prp-3 (Yeast PRP (Splicing factor) related) in Caenorhabditis elegans

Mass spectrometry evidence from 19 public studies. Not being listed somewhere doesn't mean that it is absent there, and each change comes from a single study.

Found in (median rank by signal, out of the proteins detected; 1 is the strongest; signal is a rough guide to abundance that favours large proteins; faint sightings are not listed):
young adult — #1700 of 5200 (2 studies, 740 to 2700)
whole animal — #2000 of 5000 (3 studies, 1900 to 2500)
gonad — #1600 of 2500 (1 study)
whole body — #2500 of 5100 (4 studies, 1300 to 3200)
whole organism — #2300 of 4100 (6 studies, 1900 to 2700)

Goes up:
insoluble protein aggregates from Caenorhabditis elegans | day 6 vs day 0, wild type | 2-fold (n=3)
insoluble fraction of lysate from non-synchronized hsp-17 deletion Caenorhabditis elegans heated at 37 °C | added Hsp16.2 vs no added chaperone | 1.9-fold (n=4)
whole adult C. elegans worms | day 15 vs day 1 of adulthood, wild type | 1.6-fold (n=4)

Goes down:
insoluble fraction of lysate from non-synchronized hsp-17 deletion Caenorhabditis elegans heated at 37 °C | added Sip1 vs no added chaperone | 3-fold (n=4)

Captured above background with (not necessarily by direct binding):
immunoprecipitates from wild-type Caenorhabditis elegans at day 5 of adulthood | anti-Lys48-linked polyubiquitin IP vs anti-FLAG control IP | quantified only in K48 polyUb IP (n=3)
streptavidin pull-downs of biotinylated proteins from whole Caenorhabditis elegans animals | DAF-16::TurboID pull-down in daf-2(e1370) vs control line pull-down | 54-fold (n=3)